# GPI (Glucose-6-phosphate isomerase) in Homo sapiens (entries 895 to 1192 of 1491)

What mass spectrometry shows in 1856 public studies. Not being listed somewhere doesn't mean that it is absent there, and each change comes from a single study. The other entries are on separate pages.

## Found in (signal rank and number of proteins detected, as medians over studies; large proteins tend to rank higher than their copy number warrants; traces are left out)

  CHP-212 cells [no. 440 of 1900 (1 study)]
  HSC-6 cells [no. 580 of 3200 (1 study)]
  neuroepithelial stem cells [no. 580 of 3200 (1 study)]
  lung airway cells [no. 400 of 1500 (1 study)]
  iPSC-derived skeletal muscle cells [no. 360 of 1200 (1 study)]
  SCC-25 cells [no. 600 of 3300 (1 study)]
  bone marrow-derived mesenchymal stromal cells [no. 270 of 650 (1 study)]
  bile duct [no. 580 of 2800 (2 studies, 260 to 890)]
  astrocytes (Homo sapiens with Human immunodeficiency virus 1 with Severe acute respiratory syndrome coronavirus 2) [no. 820 of 5600 (1 study)]
  gastric tumor tissue immune cells [no. 450 of 1600 (1 study)]
  SUIT-2.028 cells [no. 460 of 1700 (1 study)]
  medial ganglionic eminence [no. 310 of 760 (1 study)]
  iPSC-derived neural stem cells (Homo sapiens with Zika virus) [no. 430 of 1500 (1 study)]
  kidney perfusate [no. 200 of 310 (1 study)]
  nucleus pulposus [no. 330 of 830 (1 study)]
  HFFF-TERT fibroblasts (Homo sapiens with human cytomegalovirus) [no. 900 of 5800 (1 study)]
  TIG-3 cells [no. 960 of 6700 (1 study)]
  articular cartilage [no. 300 of 630 (3 studies, 180 to 370)]
  fibroblasts (Homo sapiens with Human betaherpesvirus 5) [no. 1000 of 6900 (1 study)]
  reticulocytes [no. 410 of 1200 (1 study)]
  synovial fluid [no. 250 of 400 (2 studies, 160 to 330)]
  blood [no. 580 of 2200 (2 studies, 130 to 1000)]
  HEK293T cells (Homo sapiens with Human immunodeficiency virus 2) [no. 360 of 820 (1 study)]
  aqueous humor [no. 340 of 740 (6 studies, 290 to 380)]
  intracranial artery [no. 260 of 420 (1 study)]
  amniotic fluid cells [no. 540 of 1800 (3 studies, 470 to 640)]
  lateral ganglionic eminence [no. 370 of 770 (1 study)]
  inner annulus fibrosus [no. 420 of 970 (1 study)]
  stool [no. 260 of 370 (1 study)]
  ventricular zone [no. 690 of 2600 (1 study)]
  blood plasma [no. 310 of 520 (7 studies, 140 to 640)]
  decidua [no. 610 of 1900 (1 study)]
  HSMM-C3 cells [no. 920 of 4100 (1 study)]
  HEK293T cells (Homo sapiens with Human immunodeficiency virus 1) [no. 410 of 800 (1 study)]
  bone marrow reticulocytes [no. 620 of 1700 (1 study)]
  gastric tumor tissue [no. 580 of 1500 (1 study)]
  dorsal subventricular zone [no. 420 of 770 (1 study)]
  vagina (microbial community with Homo sapiens) [no. 350 of 520 (1 study)]
  vitreous humor [no. 380 of 600 (2 studies, 370 to 380)]
  inner limiting membrane [no. 400 of 670 (1 study)]
  RH36 cells [no. 1000 of 4300 (1 study)]
  feces [no. 400 of 610 (1 study)]
  cerebrospinal fluid [no. 550 of 1100 (9 studies, middle half 360 to 910)]
  breast cell lines [no. 820 of 2300 (1 study)]
  urine [no. 660 of 1500 (9 studies, middle half 410 to 830)]
  chorionic villi [no. 490 of 770 (1 study)]
  NP/inner annulus fibrosus [no. 580 of 990 (1 study)]
  blood serum [no. 590 of 920 (2 studies, 310 to 870)]
  Flp-In T-REx 293 cells [no. 1800 of 8300 (1 study)]
  premotor cortex [no. 1400 of 3700 (1 study)]
  SU-DIPGXIII cells [no. 1300 of 2600 (1 study)]
  differentiated neurons [no. 1500 of 3200 (1 study)]
  intracellular in epithelial cells (Pseudomonas aeruginosa with Homo sapiens) [no. 1800 of 4200 (1 study)]
  N/TERT-1 keratinocytes [no. 2400 of 6900 (1 study)]
  HBLAK cells [no. 1600 of 2400 (1 study)]

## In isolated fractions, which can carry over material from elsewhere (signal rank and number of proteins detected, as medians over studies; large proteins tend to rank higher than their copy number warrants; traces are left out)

  Expi293F cells, extracellular vesicles [no. 4 of 2900 (1 study)]
  MHCC97L cells, culture medium [no. 6 of 1100 (1 study)]
  U937 cells, culture medium [no. 10 of 2100 (1 study)]
  retina, lysis buffer extract [no. 18 of 4400 (1 study)]
  DiFi cells, supermeres [no. 11 of 1100 (2 studies, 3 to 19)]
  LS1034 cells, culture medium [no. 27 of 5700 (1 study)]
  RKO cells, culture medium [no. 17 of 2200 (1 study)]
  HEK293 cells, cytosol [no. 22 of 3500 (1 study)]
  pancreatic ductal adenocarcinoma cells, secretome [no. 22 of 3100 (1 study)]
  HEK293 cells, soluble fraction [no. 28 of 4300 (1 study)]
  MIA PaCa-2 cells, soluble fraction [no. 24 of 2000 (1 study)]
  SiHa cells, cytoplasm [no. 27 of 2200 (1 study)]
  IMR-90 cells, soluble fraction [no. 49 of 7100 (1 study)]
  retina, RIPA buffer extract [no. 41 of 4600 (1 study)]
  angular gyrus, Sarkosyl-soluble fraction [no. 41 of 4000 (1 study)]
  SW480 cells, culture medium [no. 40 of 3700 (2 studies, 38 to 43)]
  LoVo cells, culture medium [no. 31 of 2100 (1 study)]
  HT-29 cells, culture medium [no. 34 of 2200 (1 study)]
  HT-29 cells, extracellular vesicles [no. 36 of 2300 (1 study)]
  Brodmann area 39 cortex, sarkosyl-insoluble fraction [no. 27 of 1200 (1 study)]
  spinal microtissues, culture medium [no. 23 of 830 (1 study)]
  HEK293F cells, cytoplasm [no. 64 of 5700 (1 study)]
  A549 cells, culture medium [no. 46 of 2900 (2 studies, 43 to 48)]
  MDA-MB-468 cells, culture medium [no. 42 of 2400 (1 study)]
  MHCC97L cells, extracellular vesicles [no. 33 of 1500 (1 study)]
  MCF-7 cells, culture medium [no. 21 of 580 (1 study)]
  MEG-01 cells, secretome [no. 43 of 2300 (1 study)]
  neutrophils, neutrophil extracellular traps [no. 23 of 640 (1 study)]
  glioblastoma cells, culture medium [no. 46 of 2300 (2 studies, 27 to 65)]
  MHCCLM3 cells, extracellular vesicles [no. 37 of 1500 (1 study)]
  lung cancer cell lines, culture medium [no. 64 of 4100 (1 study)]
  PANC-1 cells, culture medium [no. 54 of 2800 (1 study)]
  C-33 A cells, cytoplasm [no. 49 of 2300 (1 study)]
  KM12L4a cells, culture medium [no. 54 of 2700 (1 study)]
  white matter, extracellular vesicles [no. 61 of 3500 (1 study)]
  neutrophils, cytosol [no. 22 of 450 (1 study)]
  3D bone model, culture medium [no. 53 of 2300 (1 study)]
  colorectal cancer cell lines, culture medium [no. 76 of 4100 (1 study)]
  breast cancer cell lines, culture medium [no. 46 of 1500 (1 study)]
  COLO 205 cells, culture medium [no. 59 of 2200 (1 study)]
  gastric mucus, mucus [no. 39 of 970 (1 study)]
  HepaRG cells, culture medium [no. 32 of 640 (1 study)]
  HCT116 cells, culture medium [no. 62 of 2400 (2 studies, 54 to 71)]
  Caco-2 cells, culture medium [no. 60 of 2100 (2 studies, 47 to 72)]
  monocyte-derived macrophages, culture medium [no. 40 of 930 (1 study)]
  K562 cells, NP-40-soluble fraction [no. 98 of 5400 (1 study)]
  pancreatic cancer stem cells, culture medium [no. 50 of 1400 (1 study)]
  pancreatic cancer cell lines, culture medium [no. 73 of 2900 (2 studies, 61 to 85)]
  MIA PaCa-2 cells, culture medium [no. 70 of 2600 (2 studies, 67 to 73)]
  MDA-MB-231 cells, sheddome supernatant [no. 63 of 2100 (1 study)]
  frontal cortex, aggregate-depleted supernatant [no. 55 of 1500 (1 study)]
  HCT116 cells, cytoplasm [no. 77 of 3000 (2 studies, 64 to 90)]
  HCC4011 cells, culture medium [no. 42 of 850 (1 study)]
  brain, extracellular vesicles [no. 72 of 2400 (2 studies, 71 to 72)]
  pancreatic cancer cells, culture medium [no. 53 of 1300 (1 study)]
  spinal cord, synaptoneurosomes [no. 110 of 5500 (1 study)]
  MCF-7 cells, extracellular vesicles [no. 67 of 2000 (3 studies, 36 to 580)]
  bronchial epithelial cells, mucus [no. 96 of 4000 (1 study)]
  nasal epithelial cells, mucus [no. 96 of 4000 (1 study)]
  prefrontal cortex, large extracellular vesicles [no. 50 of 1100 (1 study)]
  T98G cells, culture medium [no. 33 of 450 (1 study)]
  SW480 cells, extracellular vesicles [no. 63 of 1600 (2 studies, 52 to 74)]
  angular gyrus, sarkosyl-insoluble fraction [no. 140 of 7500 (1 study)]
  U937-derived macrophages, culture medium [no. 22 of 180 (1 study)]
  leukocyte- and platelet-rich fibrin, culture medium [no. 50 of 900 (1 study)]
  brain, extracellular matrix [no. 59 of 1200 (1 study)]
  brain white matter, myelin [no. 110 of 4600 (1 study)]
  HCC4006 cells, culture medium [no. 50 of 850 (1 study)]
  A549 cells, cytosol [no. 25 of 210 (1 study)]
  BEAS-2B cells, cytoplasm [no. 110 of 3800 (1 study)]
  LoVo cells, extracellular vesicles [no. 78 of 2000 (1 study)]
  LN-18 cells, culture medium [no. 40 of 510 (1 study)]
  MDA-MB-231 cells, culture medium [no. 92 of 2700 (3 studies, 62 to 110)]
  myotubes, culture medium [no. 90 of 2500 (1 study)]
  HEK293F cells, cytosol [no. 98 of 2900 (1 study)]
  naive pluripotent stem cells, chromatin [no. 140 of 5600 (1 study)]
  adipose-derived mesenchymal stromal cells, culture medium [no. 120 of 3700 (2 studies, 89 to 140)]
  cerebral cortex, synaptoneurosomes [no. 140 of 5400 (1 study)]
  brain, sarkosyl-insoluble fraction [no. 97 of 2500 (1 study)]
  HEK293T cells, culture medium [no. 78 of 1600 (1 study)]
  HUVEC, culture medium [no. 110 of 3100 (1 study)]
  HEK293 cells, culture medium [no. 100 of 2500 (1 study)]
  BxPC-3 cells, culture medium [no. 110 of 2600 (1 study)]
  cancer-associated fibroblasts, culture medium [no. 140 of 4100 (1 study)]
  fibroblasts, cytosol [no. 170 of 6100 (1 study)]
  frontal cortex, extracellular matrix [no. 65 of 900 (1 study)]
  middle frontal gyrus, membranes [no. 89 of 1700 (1 study)]
  SU-DHL-5 cells, chromatin [no. 130 of 3400 (1 study)]
  fibroblasts, cytosol (Homo sapiens with Murine respirovirus) [no. 170 of 5900 (1 study)]
  MDA-MB-231 cells, cytosol [no. 140 of 4200 (1 study)]
  JEG-3 cells, extracellular vesicles (Homo sapiens with Zika virus) [no. 90 of 1600 (1 study)]
  PLB-985 cells, extracellular vesicles [no. 87 of 1500 (1 study)]
  A549 cells, cytosol (Homo sapiens with Influenza A virus) [no. 36 of 240 (1 study)]
  brain, total lysate [no. 76 of 1100 (1 study)]
  COLO 205 cells, extracellular vesicles [no. 110 of 2100 (1 study)]
  LN-308 cells, culture medium [no. 79 of 1100 (1 study)]
  ARPE-19 cells, early endosomes [no. 120 of 2600 (1 study)]
  Ewing sarcoma xenograft tumors, plasma membrane (Homo sapiens with Mus musculus) [no. 110 of 1800 (1 study)]
  HaCaT cells, culture medium [no. 79 of 980 (2 studies, 14 to 140)]
  HS-5 cells, culture medium [no. 110 of 1900 (1 study)]
  endometrial stromal cells, culture medium [no. 64 of 620 (1 study)]
  frontal cortex, high-speed pellet [no. 86 of 1100 (1 study)]
  cingulate gyrus, sarkosyl-insoluble fraction [no. 86 of 1100 (1 study)]
  trophectoderm stem cells, extracellular vesicles [no. 120 of 2300 (1 study)]
  PLB-985 cells, extracellular vesicles (Homo sapiens with Aspergillus fumigatus) [no. 100 of 1500 (1 study)]
  Huh7 cells, culture medium [no. 100 of 1400 (1 study)]
  fetal cortex cerebroids, cellular CHAPS-soluble fraction [no. 140 of 2700 (1 study)]
  H3255 cells, culture medium [no. 79 of 840 (1 study)]
  blood, depleted of abundant proteins [no. 73 of 710 (1 study)]
  appendix, lysosome-enriched fraction [no. 130 of 2100 (1 study)]
  apoptotic bodies, extracellular vesicles [no. 130 of 2200 (1 study)]
  HCT116 cells, mitochondria [no. 140 of 2700 (1 study)]
  subventricular zone, extracellular matrix [no. 73 of 700 (1 study)]
  THP-1 cells, culture medium [no. 130 of 2000 (1 study)]
  LNCaP cells, extracellular vesicles [no. 180 of 3800 (1 study)]
  H1650 cells, culture medium [no. 77 of 730 (1 study)]
  primary hepatocytes, culture medium [no. 85 of 870 (1 study)]
  bone marrow mesenchymal stem cells, culture medium [no. 80 of 760 (2 studies, 30 to 130)]
  C91/PL cells, virions (Homo sapiens with Human T-lymphotropic virus 1) [no. 130 of 2100 (1 study)]
  hippocampus, lysis buffer extract [no. 190 of 4300 (1 study)]
  adipocytes, culture medium [no. 120 of 1600 (1 study)]
  THP-1 macrophages, culture medium [no. 98 of 1100 (2 studies, 77 to 120)]
  H1299 cells, extracellular vesicles [no. 76 of 640 (1 study)]
  Jurkat cells, extracellular vesicles [no. 170 of 3100 (2 studies, 76 to 260)]
  saliva, extracellular vesicles [no. 79 of 660 (3 studies, 66 to 180)]
  pancreatic stellate cells, culture medium [no. 140 of 2100 (1 study)]
  lung microvascular endothelial cells, culture medium [no. 54 of 300 (1 study)]
  Caco-2 cells, extracellular vesicles [no. 130 of 1700 (1 study)]
  bronchial epithelial cells, apical secretome [no. 72 of 500 (1 study)]
  hemodialysis filter membrane eluate, eluate [no. 100 of 1000 (1 study)]
  PC-3 cells, extracellular vesicles [no. 160 of 2300 (2 studies, 100 to 210)]
  frontal cortex, sarkosyl-insoluble fraction [no. 120 of 1400 (2 studies, 100 to 140)]
  prostate cancer cells, culture medium [no. 200 of 3600 (2 studies, 140 to 250)]
  Man-13 embryonic stem cells, culture medium [no. 160 of 2300 (1 study)]
  parietal cortex, extracellular matrix [no. 81 of 590 (1 study)]
  keratinocytes, culture medium [no. 120 of 1400 (2 studies, 110 to 140)]
  vascular smooth muscle cells, extracellular vesicles [no. 210 of 3900 (1 study)]
  bronchoalveolar lavage fluid, depleted of abundant proteins [no. 120 of 1200 (2 studies, 110 to 120)]
  ARPE-19 cells, late endosomes [no. 170 of 2400 (1 study)]
  substantia nigra pars compacta, neuromelanin granules [no. 120 of 1200 (1 study)]
  dermal fibroblasts, culture medium [no. 140 of 1500 (2 studies, 110 to 160)]
  hTERT-RPE1 cells, culture medium [no. 82 of 540 (1 study)]
  skin, cellular extract [no. 140 of 1500 (1 study)]
  cerebral cortex, sarkosyl-insoluble fraction [no. 150 of 1800 (1 study)]
  seminal plasma, extracellular vesicles [no. 170 of 2200 (1 study)]
  IMR-90 cells, culture medium [no. 60 of 270 (1 study)]
  prefrontal cortex, small extracellular vesicles [no. 76 of 440 (1 study)]
  HCC4018 cells, culture medium [no. 140 of 1500 (1 study)]
  liver, mitochondria [no. 84 of 520 (1 study)]
  wound fluid, peptide fraction (<30 kDa filtrate) [no. 110 of 840 (1 study)]
  NCI-H2081 cells, culture medium [no. 140 of 1400 (1 study)]
  DiFi cells, extracellular nanoparticles [no. 130 of 1300 (1 study)]
  engineered vascular tissue, soluble extract [no. 340 of 8100 (1 study)]
  AMO-1 cells, cell surface [no. 180 of 2200 (1 study)]
  circulating angiogenic cells, culture medium [no. 120 of 1100 (1 study)]
  platelets, secretome [no. 170 of 1900 (1 study)]
  LAPC-4 cells, extracellular vesicles [no. 290 of 5600 (1 study)]
  Huh7 cells, cytoplasm [no. 290 of 5700 (1 study)]
  dental pulp stem cells, culture medium [no. 180 of 2300 (1 study)]
  cerebral cortex, insoluble fraction [no. 140 of 1200 (1 study)]
  HEK293T cells, FUS droplets [no. 190 of 2400 (1 study)]
  liver, S9 fraction [no. 120 of 850 (1 study)]
  A549 cells, late endosomes (Homo sapiens with Influenza A virus) [no. 340 of 7200 (1 study)]
  MCF7 cells, cytosol [no. 120 of 810 (1 study)]
  articular cartilage explants, culture medium [no. 87 of 460 (1 study)]
  stem cells from human exfoliated deciduous teeth, culture medium [no. 190 of 2100 (1 study)]
  CD8+ T cells, extracellular vesicles [no. 98 of 580 (1 study)]
  JEG-3 cells, extracellular vesicles [no. 170 of 1600 (1 study)]
  placenta, culture medium [no. 80 of 360 (1 study)]
  AC16 cells, extracellular vesicles [no. 190 of 2000 (1 study)]
  H1975 cells, culture medium [no. 130 of 920 (2 studies, 61 to 200)]
  mesenchymal stromal cells, extracellular vesicles [no. 200 of 2200 (1 study)]
  PANC-1 cells, extracellular vesicles [no. 220 of 2500 (1 study)]
  mesenchymal stem cells, culture medium [no. 130 of 950 (1 study)]
  HEK293T cells, lysosomes [no. 230 of 2700 (1 study)]
  colorectal cancer organoids, culture medium [no. 270 of 3700 (1 study)]
  pancreatic cancer cell lines, cell surface [no. 260 of 3600 (1 study)]
  retina, extracellular vesicles [no. 160 of 1300 (1 study)]
  T128 cells, cell surface [no. 240 of 2800 (1 study)]
  foreskin fibroblasts, cytoplasm [no. 340 of 5900 (1 study)]
  H522 cells, culture medium [no. 160 of 1300 (1 study)]
  glioma cells, extracellular vesicles [no. 140 of 980 (1 study)]
  bone marrow mesenchymal stromal cells, culture medium [no. 200 of 1900 (1 study)]
  H2228 cells, culture medium [no. 170 of 1300 (1 study)]
  BJ fibroblasts, protein aggregates [no. 180 of 1500 (1 study)]
  fibroblasts, virions (human cytomegalovirus with Homo sapiens) [no. 94 of 400 (1 study)]
  dermal fibroblasts, microfibrils [no. 77 of 270 (1 study)]
  HCT116 cells, extracellular vesicles [no. 170 of 1200 (2 studies, 160 to 170)]
  MOLM-14 cells, extracellular vesicles [no. 250 of 2800 (1 study)]
  dermis, salt-extractable matrix [no. 120 of 640 (1 study)]
  HCT116 cells, membranes [no. 270 of 3100 (2 studies, 190 to 340)]
  H1299 cells, nuclear inclusions [no. 280 of 3300 (1 study)]
  HPDE H6c7 cells, culture medium [no. 110 of 510 (1 study)]
  16HBE14o- cells, extracellular vesicles [no. 140 of 830 (1 study)]
  H69AR cells, membranes [no. 140 of 830 (1 study)]
  SW1573 cells, culture medium [no. 150 of 970 (1 study)]
  BLaER1 cells, chromatin [no. 340 of 4800 (1 study)]
  iPSC-derived astrocytes, extracellular vesicles [no. 300 of 3600 (1 study)]
  MCF10A cells, extracellular vesicles [no. 140 of 820 (2 studies, 120 to 170)]
  endothelial cells, soluble fraction [no. 120 of 530 (1 study)]
  breast cancer bone metastatic cells, Dact1 condensates [no. 170 of 1100 (1 study)]
  ARPE-19 cells, extracellular vesicles [no. 210 of 1700 (1 study)]
  blood serum, depleted of abundant proteins [no. 180 of 1200 (1 study)]
  BxPC-3 cells, extracellular vesicles (Homo sapiens with Rattus norvegicus) [no. 160 of 960 (1 study)]
  NBL-S cells, plasma membrane [no. 360 of 4800 (1 study)]
  fibroblasts, culture medium [no. 160 of 970 (2 studies, 150 to 180)]
  MDA-MB-231 cells, extracellular vesicles [no. 210 of 1600 (4 studies, 90 to 370)]
  stomach, ultrafiltrate below 10 kDa [no. 220 of 1700 (1 study)]
  adipose-derived stem cells, culture medium [no. 140 of 700 (1 study)]
  H1703 cells, culture medium [no. 180 of 1100 (1 study)]
  urine, extracellular vesicles [no. 220 of 1700 (7 studies, 29 to 660)]
  HEK293T cells, extracellular vesicles [no. 260 of 2300 (4 studies, 230 to 410)]
  CD4+ T cells, extracellular vesicles [no. 170 of 1000 (1 study)]
  pancreatic cancer cell lines, nucleus [no. 290 of 2800 (1 study)]
  A549 cells, early endosomes (Homo sapiens with Influenza A virus) [no. 470 of 7400 (1 study)]
  ASC52telo cells, extracellular vesicles [no. 340 of 3700 (1 study)]
  SK-N-BE(2)-C cells, plasma membrane [no. 390 of 4900 (1 study)]
  MCF7 cells, nucleus [no. 170 of 980 (1 study)]
  spinal cord, insoluble fraction [no. 150 of 690 (1 study)]
  HUVEC, extracellular matrix deposit [no. 230 of 1700 (1 study)]
  lung, soluble fraction [no. 270 of 2300 (1 study)]
  NCI-H358 tumoroids, extracellular matrix extract [no. 280 of 2500 (1 study)]
  regulatory T cells, extracellular vesicles [no. 170 of 840 (1 study)]
  caudate nucleus, extracellular vesicles [no. 170 of 840 (1 study)]
  iPSC-derived astrocytes, extracellular vesicles (Homo sapiens with JC polyomavirus) [no. 350 of 3600 (1 study)]
  AGS cells, extracellular vesicles (Homo sapiens with Helicobacter pylori) [no. 230 of 1600 (1 study)]
  T cells, extracellular vesicles [no. 140 of 560 (1 study)]
  platelets, extracellular vesicles [no. 170 of 810 (1 study)]
  HEK293 cells, mitochondria [no. 340 of 3100 (6 studies, 220 to 1100)]
  liver, microsomes [no. 380 of 3800 (1 study)]
  activated naive B cells, cytoplasm [no. 140 of 560 (1 study)]
  HEK293F cells, sucrose cushion pellet [no. 280 of 2000 (1 study)]
  A3.01 cells, extracellular vesicles [no. 170 of 770 (1 study)]
  liver, RIPA-soluble fraction [no. 290 of 2200 (1 study)]
  MIA PaCa-2 cells, membranes [no. 300 of 2300 (1 study)]
  liver, low-speed pellet [no. 380 of 3600 (1 study)]
  Jurkat cells, nucleus [no. 270 of 1900 (1 study)]
  skeletal muscle, mitochondria-enriched fraction [no. 210 of 1100 (1 study)]
  substantia nigra, synaptosomes [no. 210 of 1100 (1 study)]
  hippocampus, RIPA buffer extract [no. 410 of 4200 (1 study)]
  substantia nigra, neuromelanin granules [no. 270 of 1800 (1 study)]
  HCT116 cells, nucleus [no. 410 of 4100 (2 studies, 260 to 560)]
  retinal pigment epithelium, mitochondria-enriched fraction [no. 410 of 4100 (1 study)]